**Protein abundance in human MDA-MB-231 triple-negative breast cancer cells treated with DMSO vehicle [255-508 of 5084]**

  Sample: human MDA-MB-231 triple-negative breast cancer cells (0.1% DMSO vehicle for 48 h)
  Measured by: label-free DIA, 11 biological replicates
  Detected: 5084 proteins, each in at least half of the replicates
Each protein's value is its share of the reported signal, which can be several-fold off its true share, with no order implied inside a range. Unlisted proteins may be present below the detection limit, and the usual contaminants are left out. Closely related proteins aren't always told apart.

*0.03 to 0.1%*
  AARS1, Alanine--tRNA ligase, cytoplasmic
  ACSL3, Fatty acid CoA ligase Acsl3
  ACTA1, Actin, alpha skeletal muscle
  AK2, Adenylate kinase 2, mitochondrial
  AKR1C1, Aldo-keto reductase family 1 member C1
  ALDH18A1, Delta-1-pyrroline-5-carboxylate synthase
  ANAPC4, Anaphase-promoting complex subunit 4
  ANXA8L1, Annexin A8-like protein 1
  APEX1, DNA repair nuclease/redox regulator APEX1
  API5, Apoptosis inhibitor 5
  APMAP, Adipocyte plasma membrane-associated protein
  APRT, Adenine phosphoribosyltransferase
  ARF4, ADP-ribosylation factor 4
  ARHGDIA, Rho GDP-dissociation inhibitor 1
  ARL6IP5, PRA1 family protein 3
  ATAD3A, ATPase family AAA domain-containing protein 3A
  ATIC, Bifunctional purine biosynthesis protein ATIC
  ATP5MG, ATP synthase F(0) complex subunit g, mitochondrial
  ATP5PO, ATP synthase peripheral stalk subunit OSCP, mitochondrial
  BCS1L, Mitochondrial chaperone BCS1
  BLVRA, Biliverdin reductase A
  BSG, Basigin
  BZW1, eIF5-mimic protein 2
  BZW2, eIF5-mimic protein 1
  CAD, Multifunctional protein CAD
  CALU, Calumenin
  CAP1, Adenylyl cyclase-associated protein 1
  CAPN2, Calpain-2 catalytic subunit
  CAPZB, F-actin-capping protein subunit beta
  CASP8, Caspase-8
  CAVIN1, Caveolae-associated protein 1
  CBR1, Carbonyl reductase [NADPH] 1
  CCDC47, PAT complex subunit CCDC47
  CCT5, T-complex protein 1 subunit epsilon
  CCT6B, T-complex protein 1 subunit zeta-2
  CD151, CD151 antigen
  COLGALT1, Procollagen galactosyltransferase 1
  COPA, Coatomer subunit alpha
  COPB2, Coatomer subunit beta'
  CORO1C, Coronin-1C
  COTL1, Coactosin-like protein
  CTSB, Cathepsin B
  CTSZ, Cathepsin Z
  CTTN, Src substrate cortactin
  DARS1, Aspartate--tRNA ligase, cytoplasmic
  DAZAP1, DAZ-associated protein 1
  DBN1, Drebrin
  DDOST, Dolichyl-diphosphooligosaccharide--protein glycosyltransferase 48 kDa subunit
  DDX39B, Spliceosome RNA helicase DDX39B
  DDX6, Probable ATP-dependent RNA helicase DDX6
  DEK, Protein DEK
  DHX15, ATP-dependent RNA helicase DHX15
  DHX9, ATP-dependent RNA helicase A
  DPP3, Dipeptidyl peptidase 3
  DPYSL2, Dihydropyrimidinase-related protein 2
  DSTN, Destrin
  DYNC1H1, Cytoplasmic dynein 1 heavy chain 1
  EHD2, EH domain-containing protein 2
  EIF2S3, Eukaryotic translation initiation factor 2 subunit 3
  EIF3A, Eukaryotic translation initiation factor 3 subunit A
  EIF3B, Eukaryotic translation initiation factor 3 subunit B
  EIF3C, Eukaryotic translation initiation factor 3 subunit C
  EIF3E, Eukaryotic translation initiation factor 3 subunit E
  EIF4A3, Eukaryotic initiation factor 4A-III
  EIF6, Eukaryotic translation initiation factor 6
  ELAVL1, ELAV-like protein 1
  ERP29, Endoplasmic reticulum resident protein 29
  ESD, S-formylglutathione hydrolase
  ESYT1, Extended synaptotagmin-1
  ETF1, Eukaryotic peptide chain release factor subunit 1
  ETFA, Electron transfer flavoprotein subunit alpha, mitochondrial
  ETFB, Electron transfer flavoprotein subunit beta
  FH, Fumarate hydratase, mitochondrial
  FKBP4, Peptidyl-prolyl cis-trans isomerase FKBP4
  FUS, RNA-binding protein FUS
  GARS1, Glycine--tRNA ligase
  GART, Trifunctional purine biosynthetic protein adenosine-3
  GDI2, Rab GDP dissociation inhibitor beta
  GLO1, Lactoylglutathione lyase
  GLUD1, Glutamate dehydrogenase 1, mitochondrial
  GMPS, GMP synthase [glutamine-hydrolyzing]
  GOT1, Aspartate aminotransferase, cytoplasmic
  GSTO1, Glutathione S-transferase omega-1
  HARS1, Histidine--tRNA ligase, cytoplasmic
  HK1, Hexokinase-1
  HLA-C, HLA class I histocompatibility antigen, C alpha chain
  HNRNPA3, Heterogeneous nuclear ribonucleoprotein A3
  HNRNPDL, Heterogeneous nuclear ribonucleoprotein D-like
  HNRNPH3, Heterogeneous nuclear ribonucleoprotein H3
  HSD17B4, Peroxisomal multifunctional enzyme type 2
  HSPA2, Heat shock-related 70 kDa protein 2
  HSPA4, Heat shock 70 kDa protein 4
  HSPH1, Heat shock protein 105 kDa
  IDH3A, Isocitrate dehydrogenase [NAD] subunit alpha, mitochondrial
  ILF2, Interleukin enhancer-binding factor 2
  IMMT, MICOS complex subunit MIC60
  IMPDH2, Inosine-5'-monophosphate dehydrogenase 2
  IQGAP1, Ras GTPase-activating-like protein IQGAP1
  ITGA3, Integrin alpha-3
  ITGB1, Integrin beta-1
  KHSRP, Far upstream element-binding protein 2
  KRT8, Keratin, type II cytoskeletal 8
  LAMP2, Lysosome-associated membrane glycoprotein 2
  LASP1, LIM and SH3 domain protein 1
  LCP1, Plastin-2
  LMNB2, Lamin-B2
  MAP4, Microtubule-associated protein 4
  MAT2A, S-adenosylmethionine synthase isoform type-2
  MATR3, Matrin-3
  MCM3, DNA replication licensing factor MCM3
  MCM5, DNA replication licensing factor MCM5
  MGST1, Microsomal glutathione S-transferase 1
  MOGS, Mannosyl-oligosaccharide glucosidase
  MVP, Major vault protein
  MYDGF, Myeloid-derived growth factor
  MYL6, Myosin light polypeptide 6
  MYOF, Myoferlin
  NAMPT, Nicotinamide phosphoribosyltransferase
  NAP1L1, Nucleosome assembly protein 1-like 1
  NAP1L4, Nucleosome assembly protein 1-like 4
  NASP, Nuclear autoantigenic sperm protein
  NME1, Nucleoside diphosphate kinase A
  NNMT, Nicotinamide N-methyltransferase
  NOP56, Nucleolar protein 56
  NOP58, Nucleolar protein 58
  OAT, Ornithine aminotransferase, mitochondrial
  OXSR1, Serine/threonine-protein kinase OSR1
  PABPC4, Polyadenylate-binding protein 4
  PARP1, Poly [ADP-ribose] polymerase 1
  PCNA, Proliferating cell nuclear antigen
  PDE12, 2',5'-phosphodiesterase 12
  PDLIM1, PDZ and LIM domain protein 1
  PEBP1, Phosphatidylethanolamine-binding protein 1
  PHGDH, D-3-phosphoglycerate dehydrogenase
  PLIN3, Perilipin-3
  PLOD1, Procollagen-lysine,2-oxoglutarate 5-dioxygenase 1
  PLOD3, Multifunctional procollagen lysine hydroxylase and glycosyltransferase LH3
  PLP2, Proteolipid protein 2
  PLS3, Plastin-3
  PPP2CB, Serine/threonine-protein phosphatase 2A catalytic subunit beta isoform
  PPP2R1A, Serine/threonine-protein phosphatase 2A 65 kDa regulatory subunit A alpha isoform
  PRDX2, Peroxiredoxin-2
  PRDX4, Peroxiredoxin-4
  PRDX5, Peroxiredoxin-5, mitochondrial
  PRKCSH, Glucosidase 2 subunit beta
  PRMT1, Protein arginine N-methyltransferase 1
  PSAT1, Phosphoserine aminotransferase
  PSMA1, Proteasome subunit alpha type-1
  PSMA3, Proteasome subunit alpha type-3
  PSMA4, Proteasome subunit alpha type-4
  PSMA6, Proteasome subunit alpha type-6
  PSMA7, Proteasome subunit alpha type-7
  PSMB1, Proteasome subunit beta type-1
  PSMB2, Proteasome subunit beta type-2
  PSMC1, 26S proteasome regulatory subunit 4
  PSMD14, 26S proteasome non-ATPase regulatory subunit 14
  PSMD3, 26S proteasome non-ATPase regulatory subunit 3
  PSME1, Proteasome activator complex subunit 1
  PSME3, Proteasome activator complex subunit 3
  QARS1, Glutamine--tRNA ligase
  RAB1B, Ras-related protein Rab-1B
  RAB2A, Ras-related protein Rab-2A
  RAB7A, Ras-related protein Rab-7a
  RALY, RNA-binding protein Raly
  RANBP1, Ran-specific GTPase-activating protein
  RAP1B, Ras-related protein Rap-1b
  RBMX, RNA-binding motif protein, X chromosome
  RCC1, Regulator of chromosome condensation
  RCC2, Protein RCC2
  RCN1, Reticulocalbin-1
  RHOA, Transforming protein RhoA
  RHOC, Rho-related GTP-binding protein RhoC
  RPL15, Large ribosomal subunit protein eL15
  RPL17, Large ribosomal subunit protein uL22
  RPL23A, Large ribosomal subunit protein uL23
  RPL26, Large ribosomal subunit protein uL24
  RPL31, Large ribosomal subunit protein eL31
  RPL35, Large ribosomal subunit protein uL29
  RPL36, Large ribosomal subunit protein eL36
  RPL6, Large ribosomal subunit protein eL6
  RPL9, Large ribosomal subunit protein uL6
  RPN1, Dolichyl-diphosphooligosaccharide--protein glycosyltransferase subunit 1
  RPN2, Dolichyl-diphosphooligosaccharide--protein glycosyltransferase subunit 2
  RPS10, Small ribosomal subunit protein eS10
  RPS17, Small ribosomal subunit protein eS17
  RPS23, Small ribosomal subunit protein uS12
  RPS29, Small ribosomal subunit protein uS14
  RPS5, Small ribosomal subunit protein uS7
  RTCB, RNA-splicing ligase RtcB homolog
  RUVBL1, RuvB-like 1
  RUVBL2, RuvB-like 2
  SAR1A, Small COPII coat GTPase SAR1A
  SARS1, Serine--tRNA ligase, cytoplasmic
  SEC61B, Protein transport protein Sec61 subunit beta
  SEPTIN9, Septin-9
  SERBP1, SERPINE1 mRNA-binding protein 1
  SERPINB6, Serpin B6
  SF3B1, Splicing factor 3B subunit 1
  SF3B3, Splicing factor 3B subunit 3
  SFXN1, Sideroflexin-1
  SLC25A6, ADP/ATP translocase 3
  SLIRP, SRA stem-loop-interacting RNA-binding protein, mitochondrial
  SMARCC1, SWI/SNF complex subunit SMARCC1
  SNRNP70, U1 small nuclear ribonucleoprotein 70 kDa
  SNRPA, U1 small nuclear ribonucleoprotein A
  SNRPA1, U2 small nuclear ribonucleoprotein A'
  SNRPB, Small nuclear ribonucleoprotein-associated proteins B and B'
  SNRPD1, Small nuclear ribonucleoprotein Sm D1
  SNU13, NHP2-like protein 1
  SOD1, Superoxide dismutase [Cu-Zn]
  SPTAN1, Spectrin alpha chain, non-erythrocytic 1
  SPTBN1, Spectrin beta chain, non-erythrocytic 1
  SRP9, Signal recognition particle 9 kDa protein
  SRSF1, Serine/arginine-rich splicing factor 1
  SRSF2, Serine/arginine-rich splicing factor 2
  SRSF6, Serine/arginine-rich splicing factor 6
  SRSF7, Serine/arginine-rich splicing factor 7
  SSR4, Translocon-associated protein subunit delta
  SSRP1, FACT complex subunit SSRP1
  ST13, Hsc70-interacting protein
  STMN1, Stathmin
  SUB1, Activated RNA polymerase II transcriptional coactivator p15
  SUMO1, Small ubiquitin-related modifier 1
  SUMO2, Small ubiquitin-related modifier 2
  SYNCRIP, Heterogeneous nuclear ribonucleoprotein Q
  TLN1, Talin-1
  TMED4, Transmembrane emp24 domain-containing protein 4
  TMEM33, Transmembrane protein 33
  TMPO, Lamina-associated polypeptide 2, isoforms beta/gamma
  TNPO1, Transportin-1
  TPT1, Translationally-controlled tumor protein
  TRAP1, Heat shock protein 75 kDa, mitochondrial
  TUBA1C, Tubulin alpha-1C chain
  TUBA4A, Tubulin alpha-4A chain
  TUBB3, Tubulin beta-3 chain
  TUBB6, Tubulin beta-6 chain
  TXN, Thioredoxin
  TXNDC5, Thioredoxin domain-containing protein 5
  TXNL1, Thioredoxin-like protein 1
  TXNRD1, Thioredoxin reductase 1, cytoplasmic
  TXNRD2, Thioredoxin reductase 2, mitochondrial
  UBE2N, Ubiquitin-conjugating enzyme E2 N
  UBTF, Nucleolar transcription factor 1
  UGDH, UDP-glucose 6-dehydrogenase
  UQCRC1, Cytochrome b-c1 complex subunit 1, mitochondrial
  VAT1, Synaptic vesicle membrane protein VAT-1 homolog
  VCL, Vinculin
  VDAC3, Non-selective voltage-gated ion channel VDAC3
  VPS35, Vacuolar protein sorting-associated protein 35
  XPO1, Exportin-1
  YBX1, Y-box-binding protein 1
  YWHAE, 14-3-3 protein epsilon
  YWHAG, 14-3-3 protein gamma
  YWHAQ, 14-3-3 protein theta